== Mus musculus Cspg5 – Chondroitin sulfate proteoglycan 5 [Q71M36] ==

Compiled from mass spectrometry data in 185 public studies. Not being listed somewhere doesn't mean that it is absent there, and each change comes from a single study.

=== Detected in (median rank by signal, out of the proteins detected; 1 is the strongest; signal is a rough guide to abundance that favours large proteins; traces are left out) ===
dentate gyrus; rank 350 of 3800 (2 studies, 340 to 370)
cerebrospinal fluid; rank 240 of 1500 (6 studies, 140 to 380)
brain interstitial fluid; rank 150 of 510 (1 study)
frontal cortex; rank 650 of 5400 (2 studies, 470 to 820)
medial prefrontal cortex; rank 780 of 2400 (1 study)
mixed forebrain culture; rank 940 of 3300 (1 study)
cerebral cortex; rank 1200 of 4800 (14 studies, middle half 730 to 1600)
prefrontal cortex; rank 1300 of 5600 (4 studies, 610 to 2200)
striatum; rank 1400 of 6100 (6 studies, 950 to 2000)
hypothalamus; rank 1400 of 6000 (7 studies, 780 to 1500)
hippocampus; rank 1200 of 4200 (39 studies, middle half 920 to 1700)
forebrain; rank 810 of 1800 (1 study)
cortex; rank 1100 of 3400 (4 studies, 570 to 1300)
brain; rank 1400 of 5000 (43 studies, middle half 970 to 2000)
corpus callosum; rank 1500 of 5100 (2 studies, 1200 to 1800)
hippocampal neurons; rank 1800 of 7300 (2 studies, 1500 to 2100)
cerebellum; rank 1800 of 6600 (5 studies, 1500 to 2800)
cortical neurons; rank 1800 of 6500 (4 studies, 1400 to 4500)
olfactory bulb; rank 1400 of 3600 (3 studies, 620 to 1900)
cultured hippocampal neurons; rank 1600 of 4400 (1 study)
thalamus; rank 2400 of 8800 (1 study)
retina; rank 1800 of 4500 (12 studies, middle half 1500 to 1900)
motor cortex; rank 1300 of 2100 (1 study)
brainstem; rank 1900 of 5000 (2 studies, 1400 to 2400)
spinal cord; rank 2200 of 5300 (2 studies, 1600 to 2700)
hippocampal graft (Homo sapiens with Mus musculus); rank 2600 of 7600 (1 study)
muscle; rank 1800 of 3500 (1 study)
dentate gyrus granule cell layer; rank 1800 of 3700 (1 study)
primary neurons; rank 3100 of 9200 (1 study)
nucleus accumbens; rank 2500 of 5400 (1 study)
hippocampal CA pyramidal cell layer; rank 2100 of 3800 (1 study)
ventral tegmental area; rank 2000 of 3200 (1 study)
neural retina; rank 2900 of 6200 (2 studies, 1800 to 4000)
cortico-hippocampal neurons; rank 2300 of 3800 (1 study)
spinal cord stem cell cultures; rank 3600 of 7700 (1 study)
astrocytes; rank 4100 of 6200 (1 study)

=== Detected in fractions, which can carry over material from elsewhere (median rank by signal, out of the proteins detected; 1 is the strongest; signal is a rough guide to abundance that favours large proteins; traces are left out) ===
brain, extracellular vesicles; rank 320 of 2900 (2 studies, 120 to 520)
brain, synaptoneurosomes; rank 480 of 4300 (1 study)
cerebral cortex, synaptosomes; rank 760 of 6400 (2 studies, 720 to 800)
retina, membranes; rank 630 of 4200 (1 study)
brain, membranes; rank 740 of 3900 (3 studies, 670 to 940)
hippocampus, synaptosomes; rank 840 of 4900 (4 studies, 360 to 870)
striatum synaptosomes, synaptosomes; rank 670 of 2500 (1 study)
striatum, synaptic membranes; rank 650 of 2400 (1 study)
synaptosomes; rank 790 of 3000 (1 study)
cortical neuron neurites, neurites; rank 1000 of 4500 (1 study)
cerebral cortex, cytosol; rank 1500 of 8200 (1 study)
frontal cortex, synaptosomes; rank 910 of 3100 (1 study)
striatum, synaptosomes; rank 1600 of 7800 (1 study)
inferior colliculus, synaptosome-enriched P2 fraction; rank 1200 of 4700 (1 study)
cortical neuron soma, soma; rank 1600 of 5800 (1 study)
hippocampus, cytosol; rank 2200 of 7800 (1 study)

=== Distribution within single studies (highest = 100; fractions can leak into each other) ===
brain 100, liver 12, kidney 12
cerebral cortex 100, hippocampus 57, cerebellum 24
brain 100, liver 9, kidney 9
brain 100
frontal cortex 100, hippocampus 89, olfactory bulb 71, septum 45, down to cerebellum 15

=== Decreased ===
18 months vs 3 months of age, A30P transgenic — cerebrospinal fluid of mice — 1.6x (n=6)
Sindbis-eGFP vector (72 h) vs PBS injection — organotypic hippocampal slice cultures from C57BL/6 mouse pups — 1.6x (n=6)

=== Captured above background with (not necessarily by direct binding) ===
astrocyte TurboID endfoot pull-down vs tdTomato control pull-down, both LPS-injected — streptavidin pull-downs of biotinylated proteins from isolated cortical blood vessels of adult mice with astrocyte-specific AAV expression — quantified only in TurboID LPS (n=3)
photosensitizer compound 2 vs control compound — cerebellum homogenates of 5-week-old mice — quantified only in photosensitizer (n=3)
light irradiation (100 mA) vs no light — biotin-labeled proteins enriched from mouse cerebellum after in vivo photo-proximity labeling with GRID2 nanobody Nb381-DBF and labeling reagent 3 (Hyd-PEG4-dBt) — 2.3x (n=2)
anti-IgLON5 antibody-induced IgLON5 cluster proximity labeling vs control IgG labeling — primary hippocampal neurons from wild-type neonatal mice cultured to DIV12, biotinylated by antibody-guided proximity labeling — 8.4x (n=4)

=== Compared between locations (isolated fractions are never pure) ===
isolated brain endothelial cells vs full brain tissue — Mus musculus — 26x lower (n=4)
cerebellum vs hippocampus, males — Mus musculus synaptic membranes — 1.8x lower (n=4)
cerebellum vs frontal cortex — Mus musculus — 5.8x lower (n=8)
dorsal spinal cord vs dorsal root ganglia — Mus musculus — quantified only in Spinal cord (n=6)
hippocampus vs cerebral cortex — Mus musculus — 1.9x lower (n=16)
kidney vs brain — Mus musculus — 8.5x lower (n=2)
kidney vs brain — Mus musculus — 11x lower (n=2)
liver vs brain — Mus musculus — 8.2x lower (n=2)
liver vs brain — Mus musculus — 11x lower (n=2)
outer nuclear layer vs photoreceptor segments, in control mice — Mus musculus — 3.2x lower (n=6)

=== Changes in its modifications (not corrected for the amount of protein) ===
S541 phosphorylation (Q71M36): high KCl (56 mM, 5 min) vs low KCl (5.6 mM, 5 min) — cultured hippocampal neurons from mouse embryos (DIV21) — 1.5x lower (n=4)
S543 phosphorylation (Q71M36): high KCl (56 mM, 5 min) vs low KCl (5.6 mM, 5 min) — cultured hippocampal neurons from mouse embryos (DIV21) — 1.7x lower (n=4)
S543 phosphorylation (Q71M36): pilocarpine-induced status epilepticus vs mock treatment, both 24 h after, diazepam given to both — hippocampus of adult male C57BL/6N mice — 1.4x lower (n=4)
T493 phosphorylation (Q71M36): TrkC D240A;D242A knock-in vs wild type — cortex of 4-6 week-old mice — 1.4x higher (n=4)